## Oryza sativa 30S ribosomal protein S4, chloroplastic (Os03g0154700)

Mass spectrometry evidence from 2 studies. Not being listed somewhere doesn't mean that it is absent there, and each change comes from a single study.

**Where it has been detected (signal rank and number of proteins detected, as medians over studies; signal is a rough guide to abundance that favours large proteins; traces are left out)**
* seed	rank 62 of 6000 (1 study)
* cultured cells	rank 97 of 1900 (1 study)

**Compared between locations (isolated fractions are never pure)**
* seed vs leaf — Oryza sativa — 3.4× higher (n=3)